Lysophospholipids in blood plasma of male C57BL/6J mice on a normal diet

Blood plasma was collected by cardiac puncture from male C57BL/6J mice kept on a standard purified diet (AIN-76A) for six weeks as the lean control arm of an obesity study. Methanol extracts were analysed by reversed-phase UPLC-QTOF mass spectrometry in positive ion mode. The reported features are limited to a selected set of lysophosphatidylcholines (LPC) and lysophosphatidylethanolamines (LPE).

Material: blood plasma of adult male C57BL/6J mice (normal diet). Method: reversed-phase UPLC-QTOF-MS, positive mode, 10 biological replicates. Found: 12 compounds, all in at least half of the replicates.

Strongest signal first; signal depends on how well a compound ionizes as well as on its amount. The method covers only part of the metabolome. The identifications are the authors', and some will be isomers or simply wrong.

LPC 18:2; LPC 18:0; LPC 18:1; LPC 20:4; LPC 22:6; LPC 20:3; LPE 22:6; LPC 20:2; LPC 18:3.
LPE 18:0; LPC 22:5; LPC 14:0.

Lysophosphatidylcholines carrying linoleic (18:2), stearic (18:0) and oleic (18:1) acids lead the list, with arachidonic (20:4) and docosahexaenoic (22:6) species close behind. LPC 16:0, normally one of the most abundant plasma lysophospholipids, is not among the features in this dataset, so this ranking covers only part of the plasma lysophospholipid pool.